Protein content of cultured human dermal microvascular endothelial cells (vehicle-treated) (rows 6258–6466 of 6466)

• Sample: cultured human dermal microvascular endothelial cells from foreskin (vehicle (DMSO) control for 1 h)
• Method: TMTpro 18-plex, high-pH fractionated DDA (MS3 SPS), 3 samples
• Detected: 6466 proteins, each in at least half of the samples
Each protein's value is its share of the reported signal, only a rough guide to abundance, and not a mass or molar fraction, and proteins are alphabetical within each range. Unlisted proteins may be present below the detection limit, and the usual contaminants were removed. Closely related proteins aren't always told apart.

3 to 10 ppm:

| gene name | protein name |
| --- | --- |
| BDH1 | D-beta-hydroxybutyrate dehydrogenase, mitochondrial |
| CHD9 | Chromodomain-helicase-DNA-binding protein 9 |
| DIS3L | DIS3-like exonuclease 1 |
| FSAF1 | 40S small subunit processome assembly factor 1 |
| HMG20B | SWI/SNF-related matrix-associated actin-dependent regulator of chromatin subfamily E member 1-related |
| IKBKE | Inhibitor of nuclear factor kappa-B kinase subunit epsilon |
| MIB2 | E3 ubiquitin-protein ligase MIB2 |
| PEX6 | Peroxisomal ATPase PEX6 |
| PIAS4 | E3 SUMO-protein ligase PIAS4 |
| PMM1 | Phosphomannomutase 1 |
| RPP25 | Ribonuclease P protein subunit p25 |
| SAT2 | Thialysine N-epsilon-acetyltransferase |
| SCLT1 | Sodium channel and clathrin linker 1 |
| SH3RF3 | E3 ubiquitin-protein ligase SH3RF3 |
| TNFSF4 | Tumor necrosis factor ligand superfamily member 4 |
| ZDHHC17 | Palmitoyltransferase ZDHHC17 |

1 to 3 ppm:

| gene name | description |
| --- | --- |
| ABCB1 | ATP-dependent translocase ABCB1 |
| ACAD8 | Isobutyryl-CoA dehydrogenase, mitochondrial |
| AFF1 | AF4/FMR2 family member 1 |
| ALS2 | Alsin |
| ARFGEF3 | Brefeldin A-inhibited guanine nucleotide-exchange protein 3 |
| ARHGAP4 | Rho GTPase-activating protein 4 |
| ARID4A | AT-rich interactive domain-containing protein 4A |
| ARK2N | Protein ARK2N |
| ARRDC1 | Arrestin domain-containing protein 1 |
| ASB6 | Ankyrin repeat and SOCS box protein 6 |
| B4GAT1 | Beta-1,4-glucuronyltransferase 1 |
| BAZ2B | Bromodomain adjacent to zinc finger domain protein 2B |
| BCL2L2 | Bcl-2-like protein 2 |
| BLOC1S1 | Biogenesis of lysosome-related organelles complex 1 subunit 1 |
| BMI1 | Polycomb complex protein BMI-1 |
| BRMS1 | Breast cancer metastasis-suppressor 1 |
| C1orf43 | Protein C1orf43 |
| CABIN1 | Calcineurin-binding protein cabin-1 |
| CASP9 | Caspase-9 |
| CBLB | E3 ubiquitin-protein ligase CBL-B |
| CCDC9B | Coiled-coil domain-containing protein 9B |
| CCNC | Cyclin-C |
| CD34 | Hematopoietic progenitor cell antigen CD34 |
| CD40 | Tumor necrosis factor receptor superfamily member 5 |
| CDK10 | Cyclin-dependent kinase 10 |
| CDKN1A | Cyclin-dependent kinase inhibitor 1 |
| CDR2 | Cerebellar degeneration-related protein 2 |
| CDYL | Chromodomain Y-like protein |
| CETN3 | Centrin-3 |
| CHN1 | N-chimaerin |
| CLCN4 | H(+)/Cl(-) exchange transporter 4 |
| CLK3 | Dual specificity protein kinase CLK3 |
| CLN8 | Protein CLN8 |
| COMP | Cartilage oligomeric matrix protein |
| CPEB2 | Cytoplasmic polyadenylation element-binding protein 2 |
| CRTC1 | CREB-regulated transcription coactivator 1 |
| DENND6A | Protein DENND6A |
| DHX33 | ATP-dependent RNA helicase DHX33 |
| DHX35 | Probable ATP-dependent RNA helicase DHX35 |
| DHX58 | ATP-dependent RNA helicase DHX58 |
| DMAC2 | Distal membrane-arm assembly complex protein 2 |
| DOP1B | Protein DOP1B |
| DUS3L | tRNA-dihydrouridine(47) synthase [NAD(P)(+)]-like |
| EGFL7 | Epidermal growth factor-like protein 7 |
| EHD3 | EH domain-containing protein 3 |
| ETV6 | Transcription factor ETV6 |
| EXOC3L1 | Exocyst complex component 3-like protein |
| EZH2 | Histone-lysine N-methyltransferase EZH2 |
| FAM234A | Protein FAM234A |
| FBXL8 | F-box/LRR-repeat protein 8 |
| FBXO4 | F-box only protein 4 |
| FBXO45 | F-box/SPRY domain-containing protein 1 |
| FBXO9 | F-box only protein 9 |
| FERRY3 | Ferry endosomal RAB5 effector complex subunit 3 |
| FIG4 | Polyphosphoinositide phosphatase |
| FKBPL | FK506-binding protein-like |
| FOXJ3 | Forkhead box protein J3 |
| GFER | FAD-linked sulfhydryl oxidase ALR |
| GFOD2 | Glucose-fructose oxidoreductase domain-containing protein 2 |
| GFPT2 | Glutamine--fructose-6-phosphate aminotransferase [isomerizing] 2 |
| GID4 | Glucose-induced degradation protein 4 homolog |
| GNPTAB | N-acetylglucosamine-1-phosphotransferase subunits alpha/beta |
| GPAM | Glycerol-3-phosphate acyltransferase 1, mitochondrial |
| GPATCH1 | G patch domain-containing protein 1 |
| GTPBP2 | GTP-binding protein 2 |
| GXYLT1 | Glucoside xylosyltransferase 1 |
| HIRIP3 | HIRA-interacting protein 3 |
| HLA-H | Putative HLA class I histocompatibility antigen, alpha chain H |
| HLCS | Biotin--protein ligase |
| HOOK1 | Protein Hook homolog 1 |
| HOOK2 | Protein Hook homolog 2 |
| HSPB8 | Heat shock protein beta-8 |
| IFT22 | Intraflagellar transport protein 22 homolog |
| IFT80 | Intraflagellar transport protein 80 homolog |
| IGF1R | Insulin-like growth factor 1 receptor |
| INTS11 | Integrator complex subunit 11 |
| KDM4A | Lysine-specific demethylase 4A |
| KDM5B | Lysine-specific demethylase 5B |
| KLHL36 | Kelch-like protein 36 |
| LRP10 | Low-density lipoprotein receptor-related protein 10 |
| LTBP3 | Latent-transforming growth factor beta-binding protein 3 |
| LYRM2 | LYR motif-containing protein 2 |
| LZTS2 | Leucine zipper putative tumor suppressor 2 |
| MAPKAPK5 | MAP kinase-activated protein kinase 5 |
| MAST2 | Microtubule-associated serine/threonine-protein kinase 2 |
| MCL1 | Induced myeloid leukemia cell differentiation protein Mcl-1 |
| MED27 | Mediator of RNA polymerase II transcription subunit 27 |
| MED30 | Mediator of RNA polymerase II transcription subunit 30 |
| MFAP3 | Microfibril-associated glycoprotein 3 |
| MINDY1 | Ubiquitin carboxyl-terminal hydrolase MINDY-1 |
| MLLT1 | Protein ENL |
| MSANTD2 | Myb/SANT-like DNA-binding domain-containing protein 2 |
| MSL1 | Male-specific lethal 1 homolog |
| MSL3 | MSL complex subunit 3 |
| MTMR11 | Myotubularin-related protein 11 |
| NAAA | N-acylethanolamine-hydrolyzing acid amidase |
| NAB2 | NGFI-A-binding protein 2 |
| NCAM1 | Neural cell adhesion molecule 1 |
| NCOA4 | Nuclear receptor coactivator 4 |
| NDOR1 | NADPH-dependent diflavin oxidoreductase 1 |
| NDST1 | Bifunctional heparan sulfate N-deacetylase/N-sulfotransferase 1 |
| NINJ1 | Ninjurin-1 |
| NKAP | NF-kappa-B-activating protein |
| NR2C2 | Nuclear receptor subfamily 2 group C member 2 |
| NRDE2 | Nuclear exosome regulator NRDE2 |
| NSUN5 | 28S rRNA (cytosine-C(5))-methyltransferase |
| NUDT12 | NAD-capped RNA hydrolase NUDT12 |
| NYNRIN | Protein NYNRIN |
| OBI1 | ORC ubiquitin ligase 1 |
| OPA3 | Optic atrophy 3 protein |
| PAPOLG | Poly(A) polymerase gamma |
| PARD6G | Partitioning defective 6 homolog gamma |
| PARP12 | Protein mono-ADP-ribosyltransferase PARP12 |
| PCBP4 | Poly(rC)-binding protein 4 |
| PEAR1 | Platelet endothelial aggregation receptor 1 |
| PEX16 | Peroxisomal membrane protein PEX16 |
| PHF8 | Histone lysine demethylase PHF8 |
| PIGB | GPI alpha-1,2-mannosyltransferase 3 |
| PLEKHA3 | Pleckstrin homology domain-containing family A member 3 |
| PPP2R2D | Serine/threonine-protein phosphatase 2A 55 kDa regulatory subunit B delta isoform |
| PPP2R3A | Serine/threonine-protein phosphatase 2A regulatory subunit B'' subunit alpha |
| PTAR1 | Protein prenyltransferase alpha subunit repeat-containing protein 1 |
| PTPN9 | Tyrosine-protein phosphatase non-receptor type 9 |
| PUS3 | tRNA pseudouridine(38/39) synthase |
| RAD18 | E3 ubiquitin-protein ligase RAD18 |
| RAD54L2 | Helicase ARIP4 |
| RCCD1 | RCC1 domain-containing protein 1 |
| REXO4 | RNA exonuclease 4 |
| RGL1 | Ral guanine nucleotide dissociation stimulator-like 1 |
| RGPD1 | RANBP2-like and GRIP domain-containing protein 1 |
| RIN1 | Ras and Rab interactor 1 |
| RIOK1 | Serine/threonine-protein kinase RIO1 |
| RNF11 | RING finger protein 11 |
| RNF115 | E3 ubiquitin-protein ligase RNF115 |
| RRAGB | Ras-related GTP-binding protein B |
| RSRC1 | Serine/Arginine-related protein 53 |
| RXRA | Retinoic acid receptor RXR-alpha |
| SCAI | Protein SCAI |
| SEC11C | Signal peptidase complex catalytic subunit SEC11C |
| SECISBP2 | Selenocysteine insertion sequence-binding protein 2 |
| SERINC3 | Serine incorporator 3 |
| SGMS1 | Phosphatidylcholine:ceramide cholinephosphotransferase 1 |
| SH3BP5L | SH3 domain-binding protein 5-like |
| SIPA1L2 | Signal-induced proliferation-associated 1-like protein 2 |
| SLC35E1 | Solute carrier family 35 member E1 |
| SLC41A3 | Solute carrier family 41 member 3 |
| SLC9A6 | Sodium/hydrogen exchanger 6 |
| SMAD5 | Mothers against decapentaplegic homolog 5 |
| SNAP47 | Synaptosomal-associated protein 47 |
| SNIP1 | Smad nuclear-interacting protein 1 |
| SOS2 | Son of sevenless homolog 2 |
| SSBP4 | Single-stranded DNA-binding protein 4 |
| STIMATE | Store-operated calcium entry regulator STIMATE |
| STK26 | Serine/threonine-protein kinase 26 |
| STRIP2 | Striatin-interacting protein 2 |
| SYNC | Syncoilin |
| TARBP1 | tRNA (guanosine(18)-2'-O)-methyltransferase TARBP1 |
| TAX1BP1 | Tax1-binding protein 1 |
| TBC1D25 | TBC1 domain family member 25 |
| TCF12 | Transcription factor 12 |
| TENT2 | Poly(A) RNA polymerase GLD2 |
| TIMM22 | Mitochondrial import inner membrane translocase subunit Tim22 |
| TLE5 | TLE family member 5 |
| TLN2 | Talin-2 |
| TMEM106B | Transmembrane protein 106B |
| TMEM168 | Transmembrane protein 168 |
| TNFRSF10C | Tumor necrosis factor receptor superfamily member 10C |
| TNFRSF11A | Tumor necrosis factor receptor superfamily member 11A |
| TRIM11 | E3 ubiquitin-protein ligase TRIM11 |
| TRIM37 | E3 ubiquitin-protein ligase TRIM37 |
| TSC22D2 | TSC22 domain family protein 2 |
| TSEN2 | tRNA-splicing endonuclease subunit Sen2 |
| TTC31 | Tetratricopeptide repeat protein 31 |
| TVP23B | Golgi apparatus membrane protein TVP23 homolog B |
| TYSND1 | Peroxisomal leader peptide-processing protease |
| UBE2J2 | Ubiquitin-conjugating enzyme E2 J2 |
| UBL5 | Ubiquitin-like protein 5 |
| UNC119 | Protein unc-119 homolog A |
| UPF3A | Regulator of nonsense transcripts 3A |
| USP33 | Ubiquitin carboxyl-terminal hydrolase 33 |
| USP46 | Ubiquitin carboxyl-terminal hydrolase 46 |
| UTP18 | U3 small nucleolar RNA-associated protein 18 homolog |
| VAT1L | Synaptic vesicle membrane protein VAT-1 homolog-like |
| WAC | WW domain-containing adapter protein with coiled-coil |
| WDR83 | WD repeat domain-containing protein 83 |
| YJU2 | Splicing factor YJU2 |
| ZBTB1 | Zinc finger and BTB domain-containing protein 1 |
| ZNF281 | Zinc finger protein 281 |
| ZNF532 | Zinc finger protein 532 |
| ZNF574 | Zinc finger protein 574 |
| ZNF593 | Zinc finger protein 593 |
| ZNF830 | Zinc finger protein 830 |
| ZWINT | Outer kinetochore KNL1 complex subunit ZWINT |